## Celf6, CUGBP Elav-like family member 6 in Mus musculus [Q7TN33]

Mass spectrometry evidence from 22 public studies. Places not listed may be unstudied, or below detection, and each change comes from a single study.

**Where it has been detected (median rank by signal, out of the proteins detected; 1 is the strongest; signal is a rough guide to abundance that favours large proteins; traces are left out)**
hippocampal neurons [rank 2400 of 8000 (1 study)]
dorsal root ganglion [rank 3200 of 8800 (2 studies, 2800 to 3600)]
cortical neurons [rank 2700 of 6000 (3 studies, 2300 to 2900)]
hippocampus [rank 3300 of 7200 (2 studies, 2100 to 4600)]
primary neurons [rank 3800 of 9200 (1 study)]
cerebellum [rank 3200 of 6000 (1 study)]
brain [rank 3900 of 8300 (3 studies, 2400 to 4700)]
lung tumor [rank 3000 of 4400 (1 study)]
midbrain [rank 3200 of 5100 (1 study)]
MIN6 cells [rank 4900 of 8300 (1 study)]
thalamus [rank 5500 of 8800 (1 study)]

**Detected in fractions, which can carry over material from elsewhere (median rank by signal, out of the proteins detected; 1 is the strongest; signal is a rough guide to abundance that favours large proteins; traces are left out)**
striatum, synaptosomes [rank 2200 of 7800 (1 study)]

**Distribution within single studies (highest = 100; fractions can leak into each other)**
cerebral cortex 100, hippocampus 93, cerebellum 48
dorsal root ganglion 100, dorsal spinal cord 24

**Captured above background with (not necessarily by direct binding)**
UV cross-linked vs non-cross-linked, wild type — RNA-bound peptides from brain cells of 12-week-old wild-type and R6/2 Huntington's disease model mice — quantified only in WT UV (n=5)
UV cross-linked vs non-cross-linked, R6/2 model — RNA-bound peptides from brain cells of 12-week-old wild-type and R6/2 Huntington's disease model mice — quantified only in HD UV (n=5)
NET RNA probe pull-down vs FLUC RNA probe pull-down — lysates of differentiated mouse Neuro-2a cells — 2.5× (n=4)
TRAK RNA probe pull-down vs FLUC RNA probe pull-down — lysates of differentiated mouse Neuro-2a cells — 2.7× (n=4)
wild-type SFPQ pull-down vs empty vector — co-immunoprecipitations from mouse N2A cells expressing HA-tagged human SFPQ variants or empty vector — 3.5× (n=4)
altSFPQ pull-down vs empty vector — co-immunoprecipitations from mouse N2A cells expressing HA-tagged human SFPQ variants or empty vector — 3.3× (n=4)
NLS-truncated SFPQ pull-down vs empty vector — co-immunoprecipitations from mouse N2A cells expressing HA-tagged human SFPQ variants or empty vector — 2.7× (n=4)
Biotin-pd7SK pull-down vs scrambled Biotin-scr control — streptavidin pull-downs with biotinylated RNA oligonucleotides from lysate of mouse NSC-34 cells — 3.3× (n=3)
Anxa1-Cre APEX2 pull-down vs Cre-negative control, Lrrk2 G2019S vehicle — streptavidin pull-downs of APEX2-biotinylated proteins from the substantia nigra pars compacta of adult mice with Anxa1-Cre-targeted dopamine neurons — 36× (n=3)

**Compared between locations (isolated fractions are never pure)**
dorsal spinal cord vs dorsal root ganglia — Mus musculus — 4× lower (n=6)